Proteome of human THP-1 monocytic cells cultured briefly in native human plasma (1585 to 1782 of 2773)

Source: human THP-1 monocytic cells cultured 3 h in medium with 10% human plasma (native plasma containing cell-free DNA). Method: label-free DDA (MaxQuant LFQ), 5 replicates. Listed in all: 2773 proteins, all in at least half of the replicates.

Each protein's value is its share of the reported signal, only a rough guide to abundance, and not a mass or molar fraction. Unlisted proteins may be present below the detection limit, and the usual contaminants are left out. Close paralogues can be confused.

{"rank": 1585, "gene_name": "TRIM27", "abundance (ppm)": 51, "seen_in": "4/5"}
{"rank": 1586, "gene_name": "PIGK", "abundance (ppm)": 51, "seen_in": "5/5"}
{"rank": 1587, "gene_name": "DRAP1", "abundance (ppm)": 51, "seen_in": "5/5"}
{"rank": 1588, "gene_name": "PSMG1", "abundance (ppm)": 51, "seen_in": "5/5"}
{"rank": 1589, "gene_name": "LEMD3", "abundance (ppm)": 51, "seen_in": "5/5"}
{"rank": 1590, "gene_name": "NT5C2", "abundance (ppm)": 51, "seen_in": "5/5"}
{"rank": 1591, "gene_name": "MAK16", "abundance (ppm)": 51, "seen_in": "5/5"}
{"rank": 1592, "gene_name": "DIP2B", "abundance (ppm)": 51, "seen_in": "5/5"}
{"rank": 1593, "gene_name": "NELFCD", "abundance (ppm)": 51, "seen_in": "5/5"}
{"rank": 1594, "gene_name": "MTPN", "abundance (ppm)": 51, "seen_in": "5/5"}
{"rank": 1595, "gene_name": "DHRS9", "abundance (ppm)": 51, "seen_in": "5/5"}
{"rank": 1596, "gene_name": "RAD50", "abundance (ppm)": 51, "seen_in": "5/5"}
{"rank": 1597, "gene_name": "POLR2C", "abundance (ppm)": 51, "seen_in": "5/5"}
{"rank": 1598, "gene_name": "HNRNPLL", "abundance (ppm)": 51, "seen_in": "5/5"}
{"rank": 1599, "gene_name": "CWF19L1", "abundance (ppm)": 50, "seen_in": "5/5"}
{"rank": 1600, "gene_name": "NUFIP2", "abundance (ppm)": 50, "seen_in": "5/5"}
{"rank": 1601, "gene_name": "NELFE", "abundance (ppm)": 50, "seen_in": "5/5"}
{"rank": 1602, "gene_name": "HEBP2", "abundance (ppm)": 50, "seen_in": "5/5"}
{"rank": 1603, "gene_name": "SLC1A4", "abundance (ppm)": 50, "seen_in": "5/5"}
{"rank": 1604, "gene_name": "PGM1", "abundance (ppm)": 50, "seen_in": "5/5"}
{"rank": 1605, "gene_name": "IMP3", "abundance (ppm)": 50, "seen_in": "5/5"}
{"rank": 1606, "gene_name": "RPRD1B", "abundance (ppm)": 50, "seen_in": "5/5"}
{"rank": 1607, "gene_name": "IFT25", "abundance (ppm)": 50, "seen_in": "5/5"}
{"rank": 1608, "gene_name": "OAT", "abundance (ppm)": 50, "seen_in": "5/5"}
{"rank": 1609, "gene_name": "EWSR1", "abundance (ppm)": 50, "seen_in": "5/5"}
{"rank": 1610, "gene_name": "VPS36", "abundance (ppm)": 50, "seen_in": "5/5"}
{"rank": 1611, "gene_name": "AAMP", "abundance (ppm)": 50, "seen_in": "5/5"}
{"rank": 1612, "gene_name": "ARID2", "abundance (ppm)": 50, "seen_in": "5/5"}
{"rank": 1613, "gene_name": "NCOR1", "abundance (ppm)": 50, "seen_in": "5/5"}
{"rank": 1614, "gene_name": "GBF1", "abundance (ppm)": 50, "seen_in": "5/5"}
{"rank": 1615, "gene_name": "ATXN10", "abundance (ppm)": 50, "seen_in": "5/5"}
{"rank": 1616, "gene_name": "TXNDC12", "abundance (ppm)": 50, "seen_in": "5/5"}
{"rank": 1617, "gene_name": "ATP6V1H", "abundance (ppm)": 50, "seen_in": "5/5"}
{"rank": 1618, "gene_name": "FAH", "abundance (ppm)": 49, "seen_in": "5/5"}
{"rank": 1619, "gene_name": "ASCC3", "abundance (ppm)": 49, "seen_in": "5/5"}
{"rank": 1620, "gene_name": "AKAP8L", "abundance (ppm)": 49, "seen_in": "5/5"}
{"rank": 1621, "gene_name": "WDR11", "abundance (ppm)": 49, "seen_in": "5/5"}
{"rank": 1622, "gene_name": "SNRPD2", "abundance (ppm)": 49, "seen_in": "5/5"}
{"rank": 1623, "gene_name": "CBX1", "abundance (ppm)": 49, "seen_in": "5/5"}
{"rank": 1624, "gene_name": "NIF3L1", "abundance (ppm)": 49, "seen_in": "5/5"}
{"rank": 1625, "gene_name": "ACAP2", "abundance (ppm)": 49, "seen_in": "5/5"}
{"rank": 1626, "gene_name": "SRPK1", "abundance (ppm)": 49, "seen_in": "5/5"}
{"rank": 1627, "gene_name": "RAB22A", "abundance (ppm)": 49, "seen_in": "5/5"}
{"rank": 1628, "gene_name": "TEX10", "abundance (ppm)": 49, "seen_in": "5/5"}
{"rank": 1629, "gene_name": "PIGU", "abundance (ppm)": 49, "seen_in": "5/5"}
{"rank": 1630, "gene_name": "CMAS", "abundance (ppm)": 49, "seen_in": "5/5"}
{"rank": 1631, "gene_name": "KPNA1", "abundance (ppm)": 49, "seen_in": "5/5"}
{"rank": 1632, "gene_name": "ERO1A", "abundance (ppm)": 49, "seen_in": "5/5"}
{"rank": 1633, "gene_name": "BAX", "abundance (ppm)": 48, "seen_in": "5/5"}
{"rank": 1634, "gene_name": "NUDCD1", "abundance (ppm)": 48, "seen_in": "5/5"}
{"rank": 1635, "gene_name": "DAGLB", "abundance (ppm)": 48, "seen_in": "5/5"}
{"rank": 1636, "gene_name": "STIM1", "abundance (ppm)": 48, "seen_in": "5/5"}
{"rank": 1637, "gene_name": "C1QB", "abundance (ppm)": 48, "seen_in": "5/5"}
{"rank": 1638, "gene_name": "NSFL1C", "abundance (ppm)": 48, "seen_in": "5/5"}
{"rank": 1639, "gene_name": "ATP6V1C1", "abundance (ppm)": 48, "seen_in": "5/5"}
{"rank": 1640, "gene_name": "EFHD2", "abundance (ppm)": 48, "seen_in": "5/5"}
{"rank": 1641, "gene_name": "HMGN5", "abundance (ppm)": 48, "seen_in": "5/5"}
{"rank": 1642, "gene_name": "IGF2BP3", "abundance (ppm)": 48, "seen_in": "5/5"}
{"rank": 1643, "gene_name": "DDT/DDTL", "abundance (ppm)": 48, "seen_in": "5/5"}
{"rank": 1644, "gene_name": "SNX1", "abundance (ppm)": 48, "seen_in": "5/5"}
{"rank": 1645, "gene_name": "GGT1/GGT3P/GGT2P", "abundance (ppm)": 48, "seen_in": "5/5"}
{"rank": 1646, "gene_name": "ECPAS", "abundance (ppm)": 48, "seen_in": "5/5"}
{"rank": 1647, "gene_name": "NCLN", "abundance (ppm)": 48, "seen_in": "5/5"}
{"rank": 1648, "gene_name": "TCEA1", "abundance (ppm)": 47, "seen_in": "5/5"}
{"rank": 1649, "gene_name": "SDF2L1", "abundance (ppm)": 47, "seen_in": "5/5"}
{"rank": 1650, "gene_name": "ACOX1", "abundance (ppm)": 47, "seen_in": "5/5"}
{"rank": 1651, "gene_name": "MRPL39", "abundance (ppm)": 47, "seen_in": "5/5"}
{"rank": 1652, "gene_name": "CSNK2A2", "abundance (ppm)": 47, "seen_in": "5/5"}
{"rank": 1653, "gene_name": "LGALS9/LGALS9C/LGALS9B", "abundance (ppm)": 47, "seen_in": "5/5"}
{"rank": 1654, "gene_name": "TERF2", "abundance (ppm)": 47, "seen_in": "5/5"}
{"rank": 1655, "gene_name": "BCL7B", "abundance (ppm)": 47, "seen_in": "5/5"}
{"rank": 1656, "gene_name": "S100A9", "abundance (ppm)": 47, "seen_in": "5/5"}
{"rank": 1657, "gene_name": "USP48", "abundance (ppm)": 47, "seen_in": "5/5"}
{"rank": 1658, "gene_name": "EXOSC3", "abundance (ppm)": 47, "seen_in": "5/5"}
{"rank": 1659, "gene_name": "SEPHS1", "abundance (ppm)": 47, "seen_in": "5/5"}
{"rank": 1660, "gene_name": "CTBP2", "abundance (ppm)": 47, "seen_in": "5/5"}
{"rank": 1661, "gene_name": "STX7", "abundance (ppm)": 46, "seen_in": "5/5"}
{"rank": 1662, "gene_name": "PRKACB", "abundance (ppm)": 46, "seen_in": "5/5"}
{"rank": 1663, "gene_name": "SMARCD2", "abundance (ppm)": 46, "seen_in": "5/5"}
{"rank": 1664, "gene_name": "SLFN11", "abundance (ppm)": 46, "seen_in": "4/5"}
{"rank": 1665, "gene_name": "APP", "abundance (ppm)": 46, "seen_in": "5/5"}
{"rank": 1666, "gene_name": "BRD3", "abundance (ppm)": 46, "seen_in": "5/5"}
{"rank": 1667, "gene_name": "DDX3Y", "abundance (ppm)": 46, "seen_in": "5/5"}
{"rank": 1668, "gene_name": "TXNDC17", "abundance (ppm)": 46, "seen_in": "5/5"}
{"rank": 1669, "gene_name": "NUP50", "abundance (ppm)": 46, "seen_in": "5/5"}
{"rank": 1670, "gene_name": "GPALPP1", "abundance (ppm)": 46, "seen_in": "4/5"}
{"rank": 1671, "gene_name": "RHOC", "abundance (ppm)": 46, "seen_in": "5/5"}
{"rank": 1672, "gene_name": "NAPA", "abundance (ppm)": 46, "seen_in": "5/5"}
{"rank": 1673, "gene_name": "SF1", "abundance (ppm)": 46, "seen_in": "5/5"}
{"rank": 1674, "gene_name": "ETHE1", "abundance (ppm)": 46, "seen_in": "5/5"}
{"rank": 1675, "gene_name": "DNPEP", "abundance (ppm)": 46, "seen_in": "5/5"}
{"rank": 1676, "gene_name": "YWHAH", "abundance (ppm)": 46, "seen_in": "5/5"}
{"rank": 1677, "gene_name": "ASH2L", "abundance (ppm)": 46, "seen_in": "5/5"}
{"rank": 1678, "gene_name": "GLS", "abundance (ppm)": 46, "seen_in": "5/5"}
{"rank": 1679, "gene_name": "RBM12", "abundance (ppm)": 45, "seen_in": "5/5"}
{"rank": 1680, "gene_name": "LPCAT2", "abundance (ppm)": 45, "seen_in": "5/5"}
{"rank": 1681, "gene_name": "ATG4B", "abundance (ppm)": 45, "seen_in": "5/5"}
{"rank": 1682, "gene_name": "RRP9", "abundance (ppm)": 45, "seen_in": "5/5"}
{"rank": 1683, "gene_name": "AP2M1", "abundance (ppm)": 45, "seen_in": "5/5"}
{"rank": 1684, "gene_name": "IRF2BP2", "abundance (ppm)": 45, "seen_in": "5/5"}
{"rank": 1685, "gene_name": "AKR1C2", "abundance (ppm)": 45, "seen_in": "5/5"}
{"rank": 1686, "gene_name": "SPN", "abundance (ppm)": 45, "seen_in": "5/5"}
{"rank": 1687, "gene_name": "HARS1", "abundance (ppm)": 45, "seen_in": "5/5"}
{"rank": 1688, "gene_name": "FADS2", "abundance (ppm)": 45, "seen_in": "5/5"}
{"rank": 1689, "gene_name": "PPWD1", "abundance (ppm)": 44, "seen_in": "5/5"}
{"rank": 1690, "gene_name": "NUP37", "abundance (ppm)": 44, "seen_in": "5/5"}
{"rank": 1691, "gene_name": "IRS2", "abundance (ppm)": 44, "seen_in": "5/5"}
{"rank": 1692, "gene_name": "ROCK2", "abundance (ppm)": 44, "seen_in": "5/5"}
{"rank": 1693, "gene_name": "CLINT1", "abundance (ppm)": 44, "seen_in": "5/5"}
{"rank": 1694, "gene_name": "CERT1", "abundance (ppm)": 44, "seen_in": "5/5"}
{"rank": 1695, "gene_name": "APOE", "abundance (ppm)": 44, "seen_in": "5/5"}
{"rank": 1696, "gene_name": "NAPRT", "abundance (ppm)": 44, "seen_in": "5/5"}
{"rank": 1697, "gene_name": "WASHC2A/WASHC2C", "abundance (ppm)": 44, "seen_in": "5/5"}
{"rank": 1698, "gene_name": "VAPA", "abundance (ppm)": 44, "seen_in": "5/5"}
{"rank": 1699, "gene_name": "JMJD6", "abundance (ppm)": 44, "seen_in": "4/5"}
{"rank": 1700, "gene_name": "SFXN3", "abundance (ppm)": 44, "seen_in": "5/5"}
{"rank": 1701, "gene_name": "DCAF8", "abundance (ppm)": 44, "seen_in": "5/5"}
{"rank": 1702, "gene_name": "CIRBP", "abundance (ppm)": 44, "seen_in": "5/5"}
{"rank": 1703, "gene_name": "CDK5RAP3", "abundance (ppm)": 44, "seen_in": "5/5"}
{"rank": 1704, "gene_name": "HERC4", "abundance (ppm)": 44, "seen_in": "5/5"}
{"rank": 1705, "gene_name": "RLF", "abundance (ppm)": 44, "seen_in": "5/5"}
{"rank": 1706, "gene_name": "RUFY1", "abundance (ppm)": 44, "seen_in": "5/5"}
{"rank": 1707, "gene_name": "MAN2A1", "abundance (ppm)": 44, "seen_in": "5/5"}
{"rank": 1708, "gene_name": "CUL2", "abundance (ppm)": 44, "seen_in": "5/5"}
{"rank": 1709, "gene_name": "MRPL37", "abundance (ppm)": 44, "seen_in": "5/5"}
{"rank": 1710, "gene_name": "UBA7", "abundance (ppm)": 43, "seen_in": "5/5"}
{"rank": 1711, "gene_name": "CPNE8", "abundance (ppm)": 43, "seen_in": "5/5"}
{"rank": 1712, "gene_name": "NAGA", "abundance (ppm)": 43, "seen_in": "5/5"}
{"rank": 1713, "gene_name": "RPAP3", "abundance (ppm)": 43, "seen_in": "5/5"}
{"rank": 1714, "gene_name": "RER1", "abundance (ppm)": 43, "seen_in": "5/5"}
{"rank": 1715, "gene_name": "CWC22", "abundance (ppm)": 43, "seen_in": "5/5"}
{"rank": 1716, "gene_name": "MRPS35", "abundance (ppm)": 43, "seen_in": "5/5"}
{"rank": 1717, "gene_name": "MANF", "abundance (ppm)": 43, "seen_in": "4/5"}
{"rank": 1718, "gene_name": "POLR2G", "abundance (ppm)": 43, "seen_in": "5/5"}
{"rank": 1719, "gene_name": "RPTOR", "abundance (ppm)": 43, "seen_in": "5/5"}
{"rank": 1720, "gene_name": "CCDC12", "abundance (ppm)": 43, "seen_in": "5/5"}
{"rank": 1721, "gene_name": "PPAN", "abundance (ppm)": 43, "seen_in": "5/5"}
{"rank": 1722, "gene_name": "BCKDHA", "abundance (ppm)": 43, "seen_in": "5/5"}
{"rank": 1723, "gene_name": "MGST3", "abundance (ppm)": 43, "seen_in": "5/5"}
{"rank": 1724, "gene_name": "ADD1", "abundance (ppm)": 43, "seen_in": "5/5"}
{"rank": 1725, "gene_name": "TMCO1", "abundance (ppm)": 43, "seen_in": "5/5"}
{"rank": 1726, "gene_name": "RNF40", "abundance (ppm)": 43, "seen_in": "5/5"}
{"rank": 1727, "gene_name": "WDHD1", "abundance (ppm)": 43, "seen_in": "5/5"}
{"rank": 1728, "gene_name": "SNRPA", "abundance (ppm)": 43, "seen_in": "5/5"}
{"rank": 1729, "gene_name": "TXNRD2", "abundance (ppm)": 43, "seen_in": "5/5"}
{"rank": 1730, "gene_name": "AP2A1", "abundance (ppm)": 43, "seen_in": "5/5"}
{"rank": 1731, "gene_name": "NEK9", "abundance (ppm)": 43, "seen_in": "5/5"}
{"rank": 1732, "gene_name": "GGCT", "abundance (ppm)": 43, "seen_in": "5/5"}
{"rank": 1733, "gene_name": "VTA1", "abundance (ppm)": 43, "seen_in": "5/5"}
{"rank": 1734, "gene_name": "ETFB", "abundance (ppm)": 42, "seen_in": "5/5"}
{"rank": 1735, "gene_name": "PPP1CB", "abundance (ppm)": 42, "seen_in": "5/5"}
{"rank": 1736, "gene_name": "PIK3CD", "abundance (ppm)": 42, "seen_in": "5/5"}
{"rank": 1737, "gene_name": "GRSF1", "abundance (ppm)": 42, "seen_in": "5/5"}
{"rank": 1738, "gene_name": "CDC73", "abundance (ppm)": 42, "seen_in": "5/5"}
{"rank": 1739, "gene_name": "NUP88", "abundance (ppm)": 42, "seen_in": "5/5"}
{"rank": 1740, "gene_name": "FKBP8", "abundance (ppm)": 42, "seen_in": "5/5"}
{"rank": 1741, "gene_name": "KRR1", "abundance (ppm)": 42, "seen_in": "5/5"}
{"rank": 1742, "gene_name": "ITPA", "abundance (ppm)": 42, "seen_in": "5/5"}
{"rank": 1743, "gene_name": "PRRC1", "abundance (ppm)": 42, "seen_in": "5/5"}
{"rank": 1744, "gene_name": "CTSA", "abundance (ppm)": 42, "seen_in": "4/5"}
{"rank": 1745, "gene_name": "MCTS1", "abundance (ppm)": 42, "seen_in": "5/5"}
{"rank": 1746, "gene_name": "TOE1", "abundance (ppm)": 42, "seen_in": "5/5"}
{"rank": 1747, "gene_name": "CELF2", "abundance (ppm)": 42, "seen_in": "5/5"}
{"rank": 1748, "gene_name": "SRP9", "abundance (ppm)": 42, "seen_in": "3/5"}
{"rank": 1749, "gene_name": "CARM1", "abundance (ppm)": 42, "seen_in": "5/5"}
{"rank": 1750, "gene_name": "EXOSC2", "abundance (ppm)": 42, "seen_in": "4/5"}
{"rank": 1751, "gene_name": "PDLIM7", "abundance (ppm)": 42, "seen_in": "5/5"}
{"rank": 1752, "gene_name": "HNRNPH2", "abundance (ppm)": 42, "seen_in": "5/5"}
{"rank": 1753, "gene_name": "SF3B4", "abundance (ppm)": 42, "seen_in": "5/5"}
{"rank": 1754, "gene_name": "SARNP", "abundance (ppm)": 42, "seen_in": "4/5"}
{"rank": 1755, "gene_name": "FKBP1A", "abundance (ppm)": 42, "seen_in": "5/5"}
{"rank": 1756, "gene_name": "CASP1", "abundance (ppm)": 42, "seen_in": "5/5"}
{"rank": 1757, "gene_name": "NUP214", "abundance (ppm)": 42, "seen_in": "5/5"}
{"rank": 1758, "gene_name": "SF3A2", "abundance (ppm)": 41, "seen_in": "5/5"}
{"rank": 1759, "gene_name": "PIP4K2A", "abundance (ppm)": 41, "seen_in": "5/5"}
{"rank": 1760, "gene_name": "STAG2", "abundance (ppm)": 41, "seen_in": "5/5"}
{"rank": 1761, "gene_name": "THOP1", "abundance (ppm)": 41, "seen_in": "5/5"}
{"rank": 1762, "gene_name": "PHF3", "abundance (ppm)": 41, "seen_in": "5/5"}
{"rank": 1763, "gene_name": "MGST1", "abundance (ppm)": 41, "seen_in": "5/5"}
{"rank": 1764, "gene_name": "SCAF8", "abundance (ppm)": 41, "seen_in": "5/5"}
{"rank": 1765, "gene_name": "PAK1IP1", "abundance (ppm)": 41, "seen_in": "5/5"}
{"rank": 1766, "gene_name": "SUPV3L1", "abundance (ppm)": 41, "seen_in": "5/5"}
{"rank": 1767, "gene_name": "CRNKL1", "abundance (ppm)": 41, "seen_in": "5/5"}
{"rank": 1768, "gene_name": "WDR33", "abundance (ppm)": 41, "seen_in": "5/5"}
{"rank": 1769, "gene_name": "MRPS22", "abundance (ppm)": 41, "seen_in": "5/5"}
{"rank": 1770, "gene_name": "EIF2B3", "abundance (ppm)": 41, "seen_in": "5/5"}
{"rank": 1771, "gene_name": "MRPL21", "abundance (ppm)": 41, "seen_in": "5/5"}
{"rank": 1772, "gene_name": "CARHSP1", "abundance (ppm)": 41, "seen_in": "5/5"}
{"rank": 1773, "gene_name": "TAOK3", "abundance (ppm)": 41, "seen_in": "5/5"}
{"rank": 1774, "gene_name": "METTL13", "abundance (ppm)": 41, "seen_in": "5/5"}
{"rank": 1775, "gene_name": "TUBG1/TUBG2", "abundance (ppm)": 41, "seen_in": "5/5"}
{"rank": 1776, "gene_name": "SDHB", "abundance (ppm)": 41, "seen_in": "5/5"}
{"rank": 1777, "gene_name": "UBQLN4", "abundance (ppm)": 41, "seen_in": "5/5"}
{"rank": 1778, "gene_name": "VIRMA", "abundance (ppm)": 40, "seen_in": "5/5"}
{"rank": 1779, "gene_name": "ELMO1", "abundance (ppm)": 40, "seen_in": "5/5"}
{"rank": 1780, "gene_name": "ZNF622", "abundance (ppm)": 40, "seen_in": "5/5"}
{"rank": 1781, "gene_name": "ELOC", "abundance (ppm)": 40, "seen_in": "5/5"}
{"rank": 1782, "gene_name": "BCAT1", "abundance (ppm)": 40, "seen_in": "4/5"}